## Protein-export protein SecB (secB) in Bordetella pertussis

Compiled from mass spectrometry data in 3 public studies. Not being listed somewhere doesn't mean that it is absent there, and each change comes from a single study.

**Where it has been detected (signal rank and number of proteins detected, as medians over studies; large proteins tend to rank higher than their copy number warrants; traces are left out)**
cultured cells  #120 of 1400 (3 studies, 79 to 210)

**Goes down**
hfq deletion vs wild type, both in iron-replete medium, in Bordetella pertussis Tohama I cultured in Steiner-Scholte medium: 4.5x (n=4)
hfq deletion vs wild type, both in iron-depleted medium, in Bordetella pertussis Tohama I cultured in Steiner-Scholte medium: 5.6x (n=4)
JN1 rplN 5'-UTR mutant vs wild type, in TCA-precipitated culture supernatant of Bordetella pertussis Tohama I grown in Stainer-Scholte medium: 1.5x (n=3)